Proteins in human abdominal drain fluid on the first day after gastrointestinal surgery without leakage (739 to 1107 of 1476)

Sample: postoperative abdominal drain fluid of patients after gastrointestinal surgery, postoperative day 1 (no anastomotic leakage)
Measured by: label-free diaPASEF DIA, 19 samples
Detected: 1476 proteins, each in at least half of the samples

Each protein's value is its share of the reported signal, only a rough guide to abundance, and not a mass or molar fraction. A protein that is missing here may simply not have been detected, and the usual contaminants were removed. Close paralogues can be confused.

rank	gene	description	abundance (ppm)	detected_in
739	RAB10	Ras-related protein Rab-10	60	19/19
740	SERPINB6	Serpin B6	60	19/19
741	EEF1D	Elongation factor 1-delta	60	18/19
742	HSPE1	10 kDa heat shock protein, mitochondrial	59	18/19
743	ILF3	Interleukin enhancer-binding factor 3	59	19/19
744	LCAT	Phosphatidylcholine-sterol acyltransferase	59	19/19
745	CORO7	Coronin-7	59	19/19
746	DDB1	DNA damage-binding protein 1	59	18/19
747	AP1S2	AP-1 complex subunit sigma-2	59	18/19
748	DPP4	Dipeptidyl peptidase 4	59	19/19
749	NUTF2	Nuclear transport factor 2	59	17/19
750	ANPEP	Aminopeptidase N	59	19/19
751	GRB2	Growth factor receptor-bound protein 2	59	19/19
752	QPCT	Glutaminyl-peptide cyclotransferase	59	19/19
753	HSPB1	Heat shock protein beta-1	58	17/19
754	LAMP1	Lysosome-associated membrane glycoprotein 1	58	19/19
755	IGHV4-4	Immunoglobulin heavy variable 4-4	58	13/19
756	LANCL1	Glutathione S-transferase LANCL1	58	18/19
757	MMP2	72 kDa type IV collagenase	58	19/19
758	FHL1	Four and a half LIM domains protein 1	58	19/19
759	ADK	Adenosine kinase	58	19/19
760	GPD1	Glycerol-3-phosphate dehydrogenase [NAD(+)], cytoplasmic	58	16/19
761	IGKV2D-29	Immunoglobulin kappa variable 2D-29	58	16/19
762	ATP5F1B	ATP synthase F(1) complex subunit beta, mitochondrial	57	19/19
763	SNRPD2	Small nuclear ribonucleoprotein Sm D2	57	15/19
764	TPP2	Tripeptidyl-peptidase 2	57	18/19
765	RALY	RNA-binding protein Raly	57	17/19
766	PSMD6	26S proteasome non-ATPase regulatory subunit 6	57	19/19
767	NSF	Vesicle-fusing ATPase	57	19/19
768	ATP6V1E1	V-type proton ATPase subunit E 1	56	17/19
769	PLEK	Pleckstrin	56	15/19
770	TXNRD1	Thioredoxin reductase 1, cytoplasmic	56	19/19
771	HEBP1	Heme-binding protein 1	56	19/19
772	PLIN1	Perilipin-1	56	19/19
773	AKR1A1	Aldo-keto reductase family 1 member A1	56	19/19
774	H1-0	Histone H1.0	56	18/19
775	LILRA3	Leukocyte immunoglobulin-like receptor subfamily A member 3	56	19/19
776	SAMHD1	Deoxynucleoside triphosphate triphosphohydrolase SAMHD1	56	19/19
777	SRSF2	Serine/arginine-rich splicing factor 2	56	16/19
778	PTPN11	Tyrosine-protein phosphatase non-receptor type 11	56	16/19
779	FCN1	Ficolin-1	55	18/19
780	SEPTIN7	Septin-7	55	18/19
781	IGKV2D-30	Immunoglobulin kappa variable 2D-30	55	19/19
782	COMP	Cartilage oligomeric matrix protein	55	17/19
783	IGLV3-1	Immunoglobulin lambda variable 3-1	55	18/19
784	ABHD14B	Putative protein-lysine deacylase ABHD14B	55	19/19
785	MVP	Major vault protein	55	19/19
786	RHOG	Rho-related GTP-binding protein RhoG	55	19/19
787	SIRPA	Tyrosine-protein phosphatase non-receptor type substrate 1	54	18/19
788	TPM4	Tropomyosin alpha-4 chain	54	18/19
789	GET3	ATPase GET3	54	19/19
790	PSMA2	Proteasome subunit alpha type-2	54	19/19
791	CHL1	Neural cell adhesion molecule L1-like protein	54	18/19
792	USP5	Ubiquitin carboxyl-terminal hydrolase 5	54	19/19
793	ADD1	Alpha-adducin	53	19/19
794	RNASE4	Ribonuclease 4	53	18/19
795	PSMD2	26S proteasome non-ATPase regulatory subunit 2	53	19/19
796	PFAS	Phosphoribosylformylglycinamidine synthase	53	17/19
797	MAPK3/MAPK1	Mitogen-activated protein kinase 3	53	17/19
798	FABP5	Fatty acid-binding protein 5	53	19/19
799	MAN2B1	Lysosomal alpha-mannosidase	53	17/19
800	ENO3	Beta-enolase	53	17/19
801	ARRB2	Beta-arrestin-2	52	16/19
802	SNRPB/SNRPN	Small nuclear ribonucleoprotein-associated proteins B and B'	52	19/19
803	CDH1	Cadherin-1	52	19/19
804	PSMB5	Proteasome subunit beta type-5	52	19/19
805	SET	Protein SET	52	18/19
806	PPA1	Inorganic pyrophosphatase	52	18/19
807	PAK2	Serine/threonine-protein kinase PAK 2	51	18/19
808	RPS6	Small ribosomal subunit protein eS6	51	17/19
809	ASL	Argininosuccinate lyase	51	19/19
810	NONO	Non-POU domain-containing octamer-binding protein	51	16/19
811	AP2M1	AP-2 complex subunit mu	51	19/19
812	BSG	Basigin	51	19/19
813	ATP6V1G1	V-type proton ATPase subunit G 1	51	17/19
814	CANX	Calnexin	51	17/19
815	STX7	Syntaxin-7	51	18/19
816	SRSF7	Serine/arginine-rich splicing factor 7	51	13/19
817	DBH	Dopamine beta-hydroxylase	50	18/19
818	PSMA5	Proteasome subunit alpha type-5	50	19/19
819	OLFM1	Noelin	50	19/19
820	COL6A2	Collagen alpha-2(VI) chain	50	19/19
821	MPP1	55 kDa erythrocyte membrane protein	50	18/19
822	PSMC5	26S proteasome regulatory subunit 8	50	19/19
823	TXNDC17	Thioredoxin domain-containing protein 17	50	19/19
824	SAR1A	Small COPII coat GTPase SAR1A	50	17/19
825	ARL8A/ARL8B	ADP-ribosylation factor-like protein 8A	50	15/19
826	UBE2I	SUMO-conjugating enzyme UBC9	50	19/19
827	SKAP2	Src kinase-associated phosphoprotein 2	50	18/19
828	NRP1	Neuropilin-1	49	19/19
829	KRT8	Keratin, type II cytoskeletal 8	49	19/19
830	GYS1	Glycogen [starch] synthase, muscle	49	18/19
831	UROD	Uroporphyrinogen decarboxylase	49	18/19
832	PPP2CA	Serine/threonine-protein phosphatase 2A catalytic subunit alpha isoform	49	19/19
833	COL3A1	Collagen alpha-1(III) chain	49	16/19
834	PI16	Peptidase inhibitor 16	49	19/19
835	FDPS	Farnesyl pyrophosphate synthase	48	19/19
836	IGFBP4	Insulin-like growth factor-binding protein 4	48	14/19
837	TUBAL3	Tubulin alpha chain-like 3	48	18/19
838	TMOD3	Tropomodulin-3	48	17/19
839	IGHV1-24	Immunoglobulin heavy variable 1-24	48	18/19
840	TUBA4B	Tubulin-like protein alpha-4B	48	17/19
841	PSMD3	26S proteasome non-ATPase regulatory subunit 3	48	19/19
842	MYL6	Myosin light polypeptide 6	47	19/19
843	DDI2	Protein DDI1 homolog 2	47	17/19
844	MYH7	Myosin-7	47	16/19
845	CYB5R3	NADH-cytochrome b5 reductase 3	47	16/19
846	ALDOC	Fructose-bisphosphate aldolase C	47	18/19
847	COPB1	Coatomer subunit beta	47	18/19
848	SVEP1	Sushi, von Willebrand factor type A, EGF and pentraxin domain-containing protein 1	47	19/19
849	WARS1	Tryptophan--tRNA ligase, cytoplasmic	47	19/19
850	LRP1	Prolow-density lipoprotein receptor-related protein 1	47	19/19
851	AMPD3	AMP deaminase 3	46	18/19
852	QDPR	Dihydropteridine reductase	46	19/19
853	VCAM1	Vascular cell adhesion protein 1	46	19/19
854	RPS16	Small ribosomal subunit protein uS9	46	19/19
855	FKBP3	Peptidyl-prolyl cis-trans isomerase FKBP3	46	17/19
856	NHERF1	Na(+)/H(+) exchange regulatory cofactor NHE-RF1	46	19/19
857	AKR7A2	Aflatoxin B1 aldehyde reductase member 2	46	19/19
858	SULT1A1	Sulfotransferase 1A1	45	18/19
859	PABPC1	Polyadenylate-binding protein 1	45	19/19
860	TWF2	Twinfilin-2	45	19/19
861	RPS18	Small ribosomal subunit protein uS13	45	19/19
862	HNRNPM	Heterogeneous nuclear ribonucleoprotein M	45	18/19
863	GCLM	Glutamate--cysteine ligase regulatory subunit	45	19/19
864	GNS	N-acetylglucosamine-6-sulfatase	45	17/19
865	PKLR	Pyruvate kinase PKLR	45	17/19
866	CCS	Copper chaperone for superoxide dismutase	45	15/19
867	RAB8A	Ras-related protein Rab-8A	45	19/19
868	NSFL1C	NSFL1 cofactor p47	44	18/19
869	CYCS	Cytochrome c	44	18/19
870	PSMC3	26S proteasome regulatory subunit 6A	44	19/19
871	PSMB9	Proteasome subunit beta type-9	44	18/19
872	CARHSP1	Calcium-regulated heat-stable protein 1	44	17/19
873	VSIG4	V-set and immunoglobulin domain-containing protein 4	44	18/19
874	MTHFD1	C-1-tetrahydrofolate synthase, cytoplasmic	44	19/19
875	CD177	CD177 antigen	44	12/19
876	MYO1F	Unconventional myosin-If	44	19/19
877	POSTN	Periostin	44	19/19
878	MYO1G	Unconventional myosin-Ig	44	18/19
879	RPS9	Small ribosomal subunit protein uS4	44	17/19
880	CES1	Liver carboxylesterase 1	44	18/19
881	RPS2	Small ribosomal subunit protein uS5	43	19/19
882	RBMX	RNA-binding motif protein, X chromosome	43	18/19
883	PRAM1	PML-RARA-regulated adapter molecule 1	43	17/19
884	EEF1B2	Elongation factor 1-beta	43	16/19
885	COL14A1	Collagen alpha-1(XIV) chain	43	17/19
886	RANBP1	Ran-specific GTPase-activating protein	43	15/19
887	FUS	RNA-binding protein FUS	43	16/19
888	CCL18	C-C motif chemokine 18	43	18/19
889	ABCB6	ATP-binding cassette sub-family B member 6	43	11/19
890	RAB14	Ras-related protein Rab-14	43	19/19
891	CAPZA2	F-actin-capping protein subunit alpha-2	42	18/19
892	FGR	Tyrosine-protein kinase Fgr	42	17/19
893	COPS4	COP9 signalosome complex subunit 4	42	19/19
894	RNF123	E3 ubiquitin-protein ligase RNF123	42	12/19
895	GIMAP4	GTPase IMAP family member 4	42	17/19
896	PDCD10	Programmed cell death protein 10	42	15/19
897	ACAT2	Acetyl-CoA acetyltransferase, cytosolic	42	19/19
898	CMPK1	UMP-CMP kinase	42	18/19
899	PSMB3	Proteasome subunit beta type-3	42	19/19
900	TSPO	Translocator protein	42	11/19
901	PAICS	Bifunctional phosphoribosylaminoimidazole carboxylase/phosphoribosylaminoimidazole succinocarboxamide synthetase	42	19/19
902	VPS26A	Vacuolar protein sorting-associated protein 26A	41	17/19
903	SEPTIN9	Septin-9	41	18/19
904	FBLN5	Fibulin-5	41	18/19
905	OSTF1	Osteoclast-stimulating factor 1	41	18/19
906	MAP2K1	Dual specificity mitogen-activated protein kinase kinase 1	41	18/19
907	RPLP0	Large ribosomal subunit protein uL10	41	19/19
908	OXSR1	Serine/threonine-protein kinase OSR1	41	19/19
909	RPL12	Large ribosomal subunit protein uL11	41	18/19
910	UFM1	Ubiquitin-fold modifier 1	41	16/19
911	PRPS2/PRPS1	Ribose-phosphate pyrophosphokinase 2	41	16/19
912	RP2	Protein XRP2	41	19/19
913	FUBP1	Far upstream element-binding protein 1	41	18/19
914	AKR1B1	Aldo-keto reductase family 1 member B1	40	15/19
915	RUVBL1	RuvB-like 1	40	19/19
916	TPM2	Tropomyosin beta chain	40	16/19
917	PSMD5	26S proteasome non-ATPase regulatory subunit 5	40	19/19
918	SFPQ	Splicing factor, proline- and glutamine-rich	40	18/19
919	COL15A1	Collagen alpha-1(XV) chain	40	18/19
920	FEN1	Flap endonuclease 1	40	18/19
921	COL12A1	Collagen alpha-1(XII) chain	40	18/19
922	RAB5C	Ras-related protein Rab-5C	40	19/19
923	CLSTN1	Calsyntenin-1	40	16/19
924	USP15	Ubiquitin carboxyl-terminal hydrolase 15	40	19/19
925	STAT5A/STAT5B	Signal transducer and activator of transcription 5A	40	18/19
926	PRMT5	Protein arginine N-methyltransferase 5	39	17/19
927	HCLS1	Hematopoietic lineage cell-specific protein	39	18/19
928	AP2A1	AP-2 complex subunit alpha-1	39	18/19
929	NID1	Nidogen-1	39	18/19
930	RHCE/RHD	Blood group Rh(CE) polypeptide	39	15/19
931	AP1B1	AP-1 complex subunit beta-1	39	18/19
932	ADH5	Alcohol dehydrogenase class-3	39	19/19
933	EIF3B	Eukaryotic translation initiation factor 3 subunit B	39	19/19
934	HNRNPR	Heterogeneous nuclear ribonucleoprotein R	39	17/19
935	DNM2	Dynamin-2	39	19/19
936	PRPS1	Ribose-phosphate pyrophosphokinase 1	39	18/19
937	PRKAR1A	cAMP-dependent protein kinase type I-alpha regulatory subunit	39	18/19
938	SRPX	Sushi repeat-containing protein SRPX	38	17/19
939	GLUL	Glutamine synthetase	38	17/19
940	ALOX5	Polyunsaturated fatty acid 5-lipoxygenase	38	19/19
941	HNRNPUL1	Heterogeneous nuclear ribonucleoprotein U-like protein 1	38	14/19
942	CILP	Cartilage intermediate layer protein 1	38	17/19
943	GLRX3	Glutaredoxin-3	38	19/19
944	PPM1B/PPM1A	Protein phosphatase 1B	38	17/19
945	RTN4	Reticulon-4	38	17/19
946	MAP2K2/MAP2K1	Dual specificity mitogen-activated protein kinase kinase 2	38	17/19
947	SRSF1	Serine/arginine-rich splicing factor 1	38	16/19
948	PDIA6	Protein disulfide-isomerase A6	38	19/19
949	ARCN1	Coatomer subunit delta	38	17/19
950	MMRN2	Multimerin-2	38	19/19
951	GMPPB	Mannose-1-phosphate guanylyltransferase catalytic subunit beta	37	18/19
952	CNDP2	Cytosolic non-specific dipeptidase	37	19/19
953	CEACAM8	Cell adhesion molecule CEACAM8	37	19/19
954	PSMD11	26S proteasome non-ATPase regulatory subunit 11	37	19/19
955	MYH1/MYH2	Myosin-1	37	18/19
956	XPO7	Exportin-7	37	17/19
957	ATP6V1C1	V-type proton ATPase subunit C 1	37	17/19
958	HP1BP3	Heterochromatin protein 1-binding protein 3	37	18/19
959	STMN1	Stathmin	37	16/19
960	LAMB1	Laminin subunit beta-1	37	17/19
961	EWSR1	RNA-binding protein EWS	37	18/19
962	HARS1	Histidine--tRNA ligase, cytoplasmic	37	17/19
963	PSMF1	Proteasome inhibitor PI31 subunit	37	14/19
964	PSMC4	26S proteasome regulatory subunit 6B	37	17/19
965	GNB2	Guanine nucleotide-binding protein G(I)/G(S)/G(T) subunit beta-2	37	19/19
966	FN3K	Fructosamine-3-kinase	37	18/19
967	LAMC1	Laminin subunit gamma-1	37	19/19
968	UNC13D	Protein unc-13 homolog D	36	17/19
969	DDX17	Probable ATP-dependent RNA helicase DDX17	36	18/19
970	COPB2	Coatomer subunit beta'	36	17/19
971	TPT1	Translationally-controlled tumor protein	36	18/19
972	OTUB1	Ubiquitin thioesterase OTUB1	36	18/19
973	RPS14	Small ribosomal subunit protein uS11	36	17/19
974	DCTN1	Dynactin subunit 1	36	18/19
975	PTBP1	Polypyrimidine tract-binding protein 1	36	16/19
976	RAB21	Ras-related protein Rab-21	36	16/19
977	LAP3	Cytosol aminopeptidase	36	19/19
978	RPL15	Large ribosomal subunit protein eL15	36	15/19
979	PLEKHO2	Pleckstrin homology domain-containing family O member 2	36	15/19
980	ILF2	Interleukin enhancer-binding factor 2	36	19/19
981	HLA-A	HLA class I histocompatibility antigen, A alpha chain	36	19/19
982	SPP2	Secreted phosphoprotein 24	35	18/19
983	RAB32	Ras-related protein Rab-32	35	16/19
984	APBB1IP	Amyloid beta A4 precursor protein-binding family B member 1-interacting protein	35	18/19
985	IL16	Pro-interleukin-16	35	17/19
986	RAB31	Ras-related protein Rab-31	35	18/19
987	TIMP2	Metalloproteinase inhibitor 2	35	19/19
988	MARCKS	Myristoylated alanine-rich C-kinase substrate	35	18/19
989	NPM1	Nucleophosmin	35	18/19
990	SASH3	SAM and SH3 domain-containing protein 3	35	13/19
991	PDIA4	Protein disulfide-isomerase A4	35	19/19
992	FASN	Fatty acid synthase	35	19/19
993	HCK	Tyrosine-protein kinase HCK	35	12/19
994	CD248	Endosialin	35	16/19
995	CR1	Complement receptor type 1	35	16/19
996	TMPO	Lamina-associated polypeptide 2, isoform alpha	34	18/19
997	GRHPR	Glyoxylate reductase/hydroxypyruvate reductase	34	17/19
998	NIBAN1	Protein Niban 1	34	18/19
999	PSMD7	26S proteasome non-ATPase regulatory subunit 7	34	18/19
1000	MAPRE1	Microtubule-associated protein RP/EB family member 1	34	19/19
1001	CAVIN1	Caveolae-associated protein 1	34	15/19
1002	GGCT	Gamma-glutamylcyclotransferase	34	18/19
1003	MSRA	Mitochondrial peptide methionine sulfoxide reductase	34	16/19
1004	DIAPH1	Protein diaphanous homolog 1	34	18/19
1005	PDLIM5	PDZ and LIM domain protein 5	34	16/19
1006	CCL14	C-C motif chemokine 14	34	15/19
1007	CUL3	Cullin-3	34	18/19
1008	ATG7	Ubiquitin-like modifier-activating enzyme ATG7	33	18/19
1009	PTPRJ	Receptor-type tyrosine-protein phosphatase eta	33	17/19
1010	UBE2O	(E3-independent) E2 ubiquitin-conjugating enzyme	33	17/19
1011	CRKL	Crk-like protein	33	17/19
1012	PPME1	Protein phosphatase methylesterase 1	33	17/19
1013	CAPNS1	Calpain small subunit 1	33	16/19
1014	CYFIP2	Cytoplasmic FMR1-interacting protein 2	33	19/19
1015	HK1	Hexokinase-1	33	17/19
1016	PRKCD	Protein kinase C delta type	33	17/19
1017	SRP9	Signal recognition particle 9 kDa protein	33	14/19
1018	SLC25A5	ADP/ATP translocase 2	33	14/19
1019	TMOD1	Tropomodulin-1	33	17/19
1020	UBE2M	NEDD8-conjugating enzyme Ubc12	33	14/19
1021	PRCP	Lysosomal Pro-X carboxypeptidase	33	17/19
1022	ARHGEF1	Rho guanine nucleotide exchange factor 1	33	18/19
1023	RAB1B	Ras-related protein Rab-1B	33	19/19
1024	ATP1A1	Sodium/potassium-transporting ATPase subunit alpha-1	33	19/19
1025	THBS4	Thrombospondin-4	33	18/19
1026	RBBP4/RBBP7	Histone-binding protein RBBP4	33	17/19
1027	CZIB	CXXC motif containing zinc binding protein	33	10/19
1028	DARS1	Aspartate--tRNA ligase, cytoplasmic	33	19/19
1029	TP53I3	Quinone oxidoreductase PIG3	33	19/19
1030	LMAN2	Vesicular integral-membrane protein VIP36	33	16/19
1031	ALDOB	Fructose-bisphosphate aldolase B	32	16/19
1032	DOCK2	Dedicator of cytokinesis protein 2	32	18/19
1033	FSCN1	Fascin	32	18/19
1034	KHDRBS1	KH domain-containing, RNA-binding, signal transduction-associated protein 1	32	15/19
1035	RPS7	Small ribosomal subunit protein eS7	32	17/19
1036	NANS	N-acetylneuraminate-9-phosphate synthase	32	18/19
1037	FLII	Protein flightless-1 homolog	32	18/19
1038	VPS4B	Vacuolar protein sorting-associated protein 4B	32	14/19
1039	NT5C2	Cytosolic purine 5'-nucleotidase	32	14/19
1040	CRLF3	Cytokine receptor-like factor 3	32	17/19
1041	KCNAB2	Voltage-gated potassium channel subunit beta-2	32	19/19
1042	DYNC1H1	Cytoplasmic dynein 1 heavy chain 1	32	19/19
1043	DNPEP	Aspartyl aminopeptidase	32	19/19
1044	ADAMTS13	A disintegrin and metalloproteinase with thrombospondin motifs 13	32	18/19
1045	COPA	Coatomer subunit alpha	31	19/19
1046	ACTA1	Actin, alpha skeletal muscle	31	12/19
1047	TARS1	Threonine--tRNA ligase 1, cytoplasmic	31	18/19
1048	PPP1CB	Serine/threonine-protein phosphatase PP1-beta catalytic subunit	31	17/19
1049	NIT1	Deaminated glutathione amidase	31	16/19
1050	PSMC6	26S proteasome regulatory subunit 10B	31	19/19
1051	FLOT2	Flotillin-2	31	19/19
1052	FBN1	Fibrillin-1	31	16/19
1053	PACSIN2	Protein kinase C and casein kinase substrate in neurons protein 2	31	15/19
1054	EIF2S1	Eukaryotic translation initiation factor 2 subunit 1	31	18/19
1055	RPS3A	Small ribosomal subunit protein eS1	31	12/19
1056	TCN1	Transcobalamin-1	31	19/19
1057	MYL1	Myosin light chain 1/3, skeletal muscle isoform	31	17/19
1058	DHX9	ATP-dependent RNA helicase A	31	19/19
1059	WDR77	Methylosome protein WDR77	31	17/19
1060	RALB	Ras-related protein Ral-B	31	17/19
1061	TNFAIP6	Tumor necrosis factor-inducible gene 6 protein	30	12/19
1062	COLEC11	Collectin-11	30	15/19
1063	FPR1	fMet-Leu-Phe receptor	30	15/19
1064	FMNL1	Formin-like protein 1	30	18/19
1065	RDX	Radixin	30	15/19
1066	PURA	Transcriptional activator protein Pur-alpha	30	15/19
1067	CAST	Calpastatin	30	18/19
1068	SLC3A2	Amino acid transporter heavy chain SLC3A2	30	19/19
1069	HLA-B	HLA class I histocompatibility antigen, B alpha chain	30	19/19
1070	PAK1/PAK2	Serine/threonine-protein kinase PAK 1	30	11/19
1071	EIF6	Eukaryotic translation initiation factor 6	30	11/19
1072	PLS1	Plastin-1	29	17/19
1073	CSE1L	Exportin-2	29	13/19
1074	PGM2L1	Glucose 1,6-bisphosphate synthase	29	15/19
1075	KIF5B	Kinesin-1 heavy chain	29	12/19
1076	ROCK1	Rho-associated protein kinase 1	29	18/19
1077	TXNDC5	Thioredoxin domain-containing protein 5	29	17/19
1078	TKFC	Triokinase/FMN cyclase	29	19/19
1079	DYNLL1/DYNLL2	Dynein light chain 1, cytoplasmic	29	17/19
1080	HMOX1	Heme oxygenase 1	29	17/19
1081	SEC22B	Vesicle-trafficking protein SEC22b	29	17/19
1082	PSMD14	26S proteasome non-ATPase regulatory subunit 14	29	17/19
1083	GPX4	Phospholipid hydroperoxide glutathione peroxidase GPX4	29	19/19
1084	YARS1	Tyrosine--tRNA ligase, cytoplasmic	29	17/19
1085	SORD	Sorbitol dehydrogenase	29	18/19
1086	SEPTIN6	Septin-6	29	14/19
1087	C5AR1	C5a anaphylatoxin chemotactic receptor 1	29	12/19
1088	BPNT1	3'(2'),5'-bisphosphate nucleotidase 1	29	15/19
1089	PSMD12	26S proteasome non-ATPase regulatory subunit 12	29	17/19
1090	PPBP	Platelet basic protein	29	17/19
1091	ATG3	Ubiquitin-like-conjugating enzyme ATG3	29	18/19
1092	FN3KRP	Ketosamine-3-kinase	29	19/19
1093	USO1	General vesicular transport factor p115	29	18/19
1094	UBE2K	Ubiquitin-conjugating enzyme E2 K	29	18/19
1095	ACADVL	Very long-chain specific acyl-CoA dehydrogenase, mitochondrial	28	13/19
1096	PDCD6	Programmed cell death protein 6	28	19/19
1097	RPL4	Large ribosomal subunit protein uL4	28	19/19
1098	RPS28	Small ribosomal subunit protein eS28	28	17/19
1099	MCEMP1	Mast cell-expressed membrane protein 1	28	14/19
1100	HSPD1	60 kDa heat shock protein, mitochondrial	28	16/19
1101	COPS3	COP9 signalosome complex subunit 3	28	13/19
1102	RNASET2	Ribonuclease T2	28	18/19
1103	FLNC	Filamin-C	28	17/19
1104	FH	Fumarate hydratase, mitochondrial	28	18/19
1105	RAP2A/RAP2B/RAP2C	Ras-related protein Rap-2a	28	14/19
1106	TES	Testin	28	17/19
1107	PRPSAP2	Phosphoribosyl pyrophosphate synthase-associated protein 2	28	17/19